**Protein content of domestic pig lung biopsies taken before lipopolysaccharide injury [1-235 of 6132]**

Lung biopsies were taken from the right lung of anaesthetised, ventilated Yorkshire pigs right after intubation, before any lung injury was induced. These baseline samples belong to a study of porcine donor-lung injury models and serve as the uninjured reference for a lipopolysaccharide (endotoxin) challenge. Proteins were extracted from pulverised snap-frozen tissue and measured by label-free data-independent mass spectrometry.

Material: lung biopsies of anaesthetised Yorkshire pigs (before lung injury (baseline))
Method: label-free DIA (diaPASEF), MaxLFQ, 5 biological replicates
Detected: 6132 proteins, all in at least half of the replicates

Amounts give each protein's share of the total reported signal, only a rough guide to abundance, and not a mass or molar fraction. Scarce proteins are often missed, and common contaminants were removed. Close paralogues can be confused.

| Symbol | Name | Abundance (%) |
| --- | --- | --- |
| HBB | Globin family profile domain-containing protein | 2.8 |
| LOC110259958 | Globin family profile domain-containing protein | 2.4 |
| ACTB | Actin, cytoplasmic 1 | 1.7 |
| P62802 | Histone H4 | 1.5 |
| H1-2 | Histone H2B | 1.4 |
| ALB | Albumin | 1.3 |
| A0A8W4FRI5 | Ig-like domain-containing protein | 1.2 |
| A0A8W4FJA1 | Ig-like domain-containing protein | 1.1 |
| PPIA | Peptidyl-prolyl cis-trans isomerase A | 0.94 |
| TGM2 | Transglutaminase 2 | 0.92 |
| PRDX2 | Peroxiredoxin-2 | 0.67 |
| H2AZ2 | Histone H2A | 0.67 |
| P01846 | Ig lambda chain C region | 0.66 |
| ANXA2 | Annexin | 0.63 |
| GAPDH | Glyceraldehyde-3-phosphate dehydrogenase | 0.56 |
| TF | Serotransferrin | 0.56 |
| A0A8W4F8U6 | Ig-like domain-containing protein | 0.55 |
| CBR2 | Carbonyl reductase | 0.54 |
| H2AC18 | Histone H2A | 0.5 |
| VIM | Vimentin | 0.49 |
| PRDX6 | Peroxiredoxin-6 | 0.46 |
| TUBB | Tubulin beta chain | 0.46 |
| AGER | Advanced glycosylation end-product specific receptor | 0.43 |
| H3C1 | Histone H2A/H2B/H3 domain-containing protein | 0.38 |
| TUBA4A | Tubulin alpha 4a | 0.37 |
| ENO1 | phosphopyruvate hydratase | 0.37 |
| DCN | Decorin | 0.37 |
| ANXA5 | Annexin | 0.37 |
| EEF1A1 | Eukaryotic translation elongation factor 1 alpha 1 | 0.36 |
| A0A287BGY0 |  | 0.36 |
| COL6A2 | Collagen type VI alpha 2 chain | 0.36 |
| HSPA8 | Heat shock protein family A (Hsp70) member 8 | 0.35 |
| LCP1 | Lymphocyte cytosolic protein 1 | 0.32 |
| FLNA | Filamin A | 0.32 |
| COL6A1 | Collagen type VI alpha 1 chain | 0.31 |
| RPS27A | Ubiquitin-40S ribosomal protein S27a | 0.31 |
| PFN1 | Profilin | 0.31 |
| LGALS1 | Galectin-1 | 0.3 |
| MYH9 | Myosin heavy chain 9 | 0.29 |
| A0A8W4FC15 | Ig-like domain-containing protein | 0.28 |
| RAN | GTP-binding nuclear protein Ran | 0.27 |
| A0A075B7H9 | Ig-like domain-containing protein | 0.26 |
| ATP5F1B | ATP synthase subunit beta | 0.25 |
| TAGLN2 | Transgelin | 0.25 |
| A2M | Alpha-2-macroglobulin | 0.25 |
| VCL | Vinculin | 0.24 |
| MSN | Moesin | 0.23 |
| TUBA1A | Tubulin alpha-1A chain | 0.22 |
| S100A10 | Protein S100-A10 | 0.22 |
| SLC25A6 | ADP/ATP translocase | 0.22 |
| LDHB | L-lactate dehydrogenase B chain | 0.22 |
| LOC396685 | Serpin domain-containing protein | 0.21 |
| GSN | Gelsolin | 0.21 |
| OGN | Osteoglycin | 0.21 |
| AHNAK | AHNAK nucleoprotein | 0.21 |
| EHD2 | EH domain containing 2 | 0.2 |
| HSPA5 | 78 kDa glucose-regulated protein | 0.2 |
| LOC396684 | Serpin domain-containing protein | 0.2 |
| PGK1 | Phosphoglycerate kinase | 0.19 |
| HNRNPA2B1 | Heterogeneous nuclear ribonucleoproteins A2/B1 | 0.19 |
| TUBB4B | Tubulin beta 4B class IVb | 0.19 |
| SFTPB | Surfactant protein B | 0.19 |
| PKM | Pyruvate kinase | 0.19 |
| HSPB1 | Heat shock protein beta-1 | 0.19 |
| CA1 | Carbonic anhydrase | 0.18 |
| LUM | Lumican | 0.17 |
| HPX | Hemopexin | 0.17 |
| YWHAH | Tyrosine 3-monooxygenase/tryptophan 5-monooxygenase activation protein eta | 0.17 |
| LOC106504545 | Serpin domain-containing protein | 0.17 |
| APOA1 | Apolipoprotein A-I | 0.17 |
| PGAM1 | Phosphoglycerate mutase | 0.17 |
| SLC4A1 | Anion exchange protein | 0.17 |
| PDIA3 | Protein disulfide-isomerase | 0.17 |
| F1STC5 | Ig-like domain-containing protein | 0.17 |
| FGA | Fibrinogen alpha chain | 0.16 |
| ACTN4 | Actinin alpha 4 | 0.16 |
| TAGLN | Transgelin | 0.16 |
| CFL1 | Cofilin-1 | 0.16 |
| MYL12B | Myosin light chain 12B | 0.16 |
| H1-3 | Histone H2B | 0.16 |
| GSTP1 | Glutathione S-transferase P | 0.16 |
| RAC1 | Rac family small GTPase 1 | 0.16 |
| ARHGDIA | Rho GDP dissociation inhibitor alpha | 0.16 |
| RPSA | Small ribosomal subunit protein uS2 | 0.15 |
| PCBP1 | Poly(rC) binding protein 1 | 0.15 |
| HSPA1B | Heat shock 70 kDa protein 1B | 0.15 |
| TXN | Thioredoxin | 0.15 |
| MYH11 | Myosin heavy chain 11 | 0.15 |
| PEBP1 | Phosphatidylethanolamine-binding protein 1 | 0.15 |
| ANXA1 | Annexin | 0.15 |
| IDH2 | Isocitrate dehydrogenase [NADP], mitochondrial | 0.15 |
| VAT1 | Synaptic vesicle membrane protein VAT-1 homolog | 0.15 |
| C3 | Complement C3 | 0.14 |
| LMNA | Lamin A/C | 0.14 |
| RAP1B | small monomeric GTPase | 0.14 |
| CYB5R3 | NADH-cytochrome b5 reductase 3 | 0.14 |
| SLC34A2 | Sodium-dependent phosphate transport protein 2B isoform X1 | 0.14 |
| RAB13 | RAB13, member RAS onco family | 0.14 |
| PRDX5 | Peroxiredoxin-5 | 0.14 |
| BLVRB | Biliverdin reductase B | 0.14 |
| PARK7 | protein deglycase | 0.14 |
| DPYSL2 | Dihydropyrimidinase-related protein 2 | 0.14 |
| MFAP4 | Microfibril-associated glycoprotein 4 | 0.14 |
| IGHM | Immunoglobulin heavy constant mu | 0.14 |
| ALDOA | Fructose-bisphosphate aldolase | 0.14 |
| COL6A3 | Collagen type VI alpha 3 chain | 0.14 |
| RPS16 | Small ribosomal subunit protein uS9 | 0.14 |
| MDH1 | Malate dehydrogenase, cytoplasmic | 0.13 |
| FBLN5 | Fibulin-5 | 0.13 |
| TPI1 | Triosephosphate isomerase | 0.13 |
| GNAI2 | G protein subunit alpha i2 | 0.13 |
| CAPZB | F-actin-capping protein subunit beta | 0.13 |
| CA2 | Carbonic anhydrase | 0.13 |
| HNRNPK | Heterogeneous nuclear ribonucleoprotein K | 0.13 |
| RAB1B | Ras-related protein Rab-1B | 0.13 |
| CAT | Catalase | 0.13 |
| BGN | Biglycan | 0.12 |
| CAPN2 | Calpain-2 catalytic subunit | 0.12 |
| FGB | Fibrinogen beta chain | 0.12 |
| HSPE1 | 10 kDa heat shock protein, mitochondrial | 0.12 |
| RPS4X | 40S ribosomal protein S4 | 0.12 |
| A1BG | Alpha-1-B glycoprotein | 0.12 |
| RHOA | Ras homolog family member A | 0.12 |
| ATP5F1A | ATP synthase F(1) complex subunit alpha, mitochondrial | 0.12 |
| ACTA1 | Actin, alpha skeletal muscle | 0.12 |
| LOC100125542 | Ig-like domain-containing protein | 0.12 |
| RPS18 | Small ribosomal subunit protein uS13 | 0.12 |
| VCP | Transitional endoplasmic reticulum ATPase | 0.12 |
| YWHAE | Tyrosine 3-monooxygenase/tryptophan 5-monooxygenase activation protein epsilon | 0.12 |
| BCAM | Basal cell adhesion molecule | 0.12 |
| A0A287B046 | Uncharacterized protein | 0.12 |
| HP | Haptoglobin | 0.12 |
| CLIC5 | Chloride intracellular channel protein | 0.12 |
| TPM4 | Tropomyosin alpha-4 chain | 0.11 |
| RAB43 | RAB43, member RAS onco family | 0.11 |
| YWHAZ | Tyrosine 3-monooxygenase/tryptophan 5-monooxygenase activation protein zeta | 0.11 |
| A0A287A4Q2 | Uncharacterized protein | 0.11 |
| NPG1 | Protegrin-1 | 0.11 |
| HSP90AA1 | Heat shock protein HSP 90-alpha | 0.11 |
| ANXA6 | Annexin | 0.11 |
| TKT | Transketolase | 0.11 |
| CSRP1 | Cysteine and glycine rich protein 1 | 0.11 |
| CLTC | Clathrin heavy chain | 0.11 |
| KRT8 | Keratin 8 | 0.11 |
| PRDX1 | Peroxiredoxin-1 | 0.1 |
| RAB5A | Ras-related protein Rab-5A | 0.1 |
| DES | Desmin | 0.1 |
| PR39 | Antibacterial protein PR-39 | 0.1 |
| CALR | Calreticulin | 0.1 |
| WDR1 | WD repeat domain 1 | 0.1 |
| IQGAP1 | IQ motif containing GTPase activating protein 1 | 0.1 |
| CAVIN2 | Caveolae associated protein 2 | 0.1 |
| TLN1 | Talin 1 | 0.1 |
| A0A287BMT4 | Ig-like domain-containing protein | 0.1 |
| LOC100156325 | Serpin domain-containing protein | 0.1 |
| ESD | S-formylglutathione hydrolase | 0.099 |
| LDHA | L-lactate dehydrogenase A chain | 0.099 |
| SPTAN1 | Spectrin alpha, non-erythrocytic 1 | 0.097 |
| EEF1A2 | Eukaryotic translation elongation factor 1 alpha 2 | 0.097 |
| HSP90B1 | Endoplasmin | 0.097 |
| CDC42 | Cell division control protein 42 homolog | 0.095 |
| COL14A1 | Collagen alpha-1(XIV) chain | 0.094 |
| P4HB | Protein disulfide-isomerase | 0.093 |
| HRG | Histidine-rich glycoprotein | 0.092 |
| HNRNPM | Heterogeneous nuclear ribonucleoprotein M | 0.092 |
| CNN1 | Calponin-1 | 0.092 |
| PRELP | Prolargin | 0.092 |
| AHSG | Alpha-2-HS-glycoprotein | 0.091 |
| H1-10 | H1.10 linker histone | 0.09 |
| ATP5MG | ATP synthase F(0) complex subunit g, mitochondrial | 0.09 |
| MAOA | Amine oxidase | 0.09 |
| ORM1 | Lipocalin/cytosolic fatty-acid binding domain-containing protein | 0.089 |
| PCBP2 | Poly(rC) binding protein 2 | 0.089 |
| TTR | Transthyretin | 0.089 |
| PPIB | Peptidyl-prolyl cis-trans isomerase | 0.089 |
| ENPP6 | Glycerophosphocholine cholinephosphodiesterase ENPP6 | 0.089 |
| LTF | Lactotransferrin | 0.088 |
| CD9 | Tetraspanin | 0.088 |
| CRIP2 | Cysteine rich protein 2 | 0.088 |
| RPL23A | Ribosomal protein L23a | 0.087 |
| RPL4 | 60S ribosomal protein L4 | 0.087 |
| SLA-DRB1 | MHC class II histocompatibility antigen SLA-DRB1 | 0.086 |
| KRT19 | Keratin 19 | 0.086 |
| HNRNPA1 | Heteroous nuclear ribonucleoprotein A1 | 0.086 |
| RPS3 | Small ribosomal subunit protein uS3 | 0.086 |
| A0A287AMU3 | Myosin-10 | 0.085 |
| ALDH2 | Aldehyde dehydrogenase, mitochondrial | 0.084 |
| HNRNPDL | Heterogeneous nuclear ribonucleoprotein D-like isoform a | 0.084 |
| RPL27A | 60S ribosomal protein L27a | 0.083 |
| A0A8W4FGT8 | HNRNPH1 | 0.083 |
| MDH2 | Malate dehydrogenase, mitochondrial | 0.083 |
| MYL6 | Myosin light polypeptide 6 | 0.082 |
| FGG | Fibrinogen gamma chain | 0.082 |
| GPI | Glucose-6-phosphate isomerase | 0.082 |
| KRT18 | Keratin 18 | 0.081 |
| CAVIN1 | Caveolae associated protein 1 | 0.081 |
| HP1BP3 | Heterochromatin protein 1 binding protein 3 | 0.081 |
| RPS9 | 40S ribosomal protein S9 | 0.081 |
| ARF3 | ARF GTPase 3 | 0.081 |
| RPS25 | 40S ribosomal protein S25 | 0.081 |
| ATP5MF | ATP synthase F(0) complex subunit f, mitochondrial | 0.08 |
| GDI2 | Rab GDP dissociation inhibitor | 0.08 |
| ARF4 | ADP-ribosylation factor | 0.079 |
| METTL7A | Methyltransferase like 7A | 0.079 |
| H2AC21 | Histone H2A | 0.079 |
| AKR1A1 | Aldo-keto reductase family 1 member A1 | 0.079 |
| PDLIM1 | PDZ and LIM domain 1 | 0.079 |
| PZP | Pregnancy zone protein | 0.079 |
| ENO3 | phosphopyruvate hydratase | 0.079 |
| RPL7A | 60S ribosomal protein L7a | 0.079 |
| C1QB | Complement C1q B chain | 0.078 |
| CTSD | Cathepsin D | 0.078 |
| ACTN1 | Actinin alpha 1 | 0.077 |
| CAPZA1 | F-actin-capping protein subunit alpha-1 | 0.077 |
| RPL13 | 60S ribosomal protein L13 | 0.076 |
| EEF2 | Eukaryotic translation elongation factor 2 | 0.076 |
| CD47 | Leukocyte surface antigen CD47 | 0.075 |
| HNRNPD | Heterogeneous nuclear ribonucleoprotein D0 isoform a | 0.075 |
| LAP3 | Cytosol aminopeptidase | 0.075 |
| CAV1 | Caveolin-1 | 0.075 |
| FN1 | Fibronectin | 0.075 |
| MYADM | Myeloid associated differentiation marker | 0.075 |
| APOH | Beta-2-glycoprotein 1 | 0.075 |
| SERPINH1 | Serpin H1 | 0.075 |
| PDIA6 | Protein disulfide-isomerase A6 | 0.074 |
| HNRNPU | Heterogeneous nuclear ribonucleoprotein U | 0.074 |
| ACTR3 | Actin related protein 3 | 0.073 |
| GNB2 | G protein subunit beta 2 | 0.073 |
| P51524 | Prophenin and tritrpticin precursor | 0.073 |
| LTA4H | Leukotriene A(4) hydrolase | 0.073 |
| LOC100513601 | Ig-like domain-containing protein | 0.073 |
| RPS19 | 40S ribosomal protein S19 | 0.073 |
| HNRNPF | Heterogeneous nuclear ribonucleoprotein F | 0.072 |
| TMEM43 | Transmembrane protein 43 | 0.071 |
| RSU1 | Ras suppressor protein 1 | 0.071 |

Haemoglobin chains, albumin, serotransferrin and immunoglobulin domains rank high because lung is a highly perfused tissue that holds a lot of blood. AGER, a marker of alveolar type I cells, ranks among the most abundant proteins, as expected for lung parenchyma. Collagen VI chains and decorin represent the interstitial extracellular matrix.